Uncharacterized protein (CHLRE_08g365692v5) in Chlamydomonas reinhardtii

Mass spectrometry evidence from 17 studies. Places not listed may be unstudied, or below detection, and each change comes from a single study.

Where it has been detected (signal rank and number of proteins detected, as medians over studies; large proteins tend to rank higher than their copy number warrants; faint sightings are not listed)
- cultured cells; #470 of 2300 (15 studies, middle half 420 to 510)

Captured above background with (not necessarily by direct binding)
- HA-tagged uS3 pull-down (chloramphenicol) vs wild-type untagged control pull-down [anti-HA pull-downs from Chlamydomonas reinhardtii cells]: 47× (n=3)
- uL5c-HA pull-down vs untagged control, both at 25 °C [anti-HA pull-downs of plastid ribosomes (uL5c-HA) from Chlamydomonas reinhardtii CC-1690 cells vs anti-HA pull-downs from Chlamydomonas reinhardtii CC-1690 cells without HA-tagged protein]: 21× (n=3)
- uL5c-HA pull-down vs untagged control, both after 15 min at 40 °C [anti-HA pull-downs of plastid ribosomes (uL5c-HA) from Chlamydomonas reinhardtii CC-1690 cells vs anti-HA pull-downs from Chlamydomonas reinhardtii CC-1690 cells without HA-tagged protein]: 8× (n=3)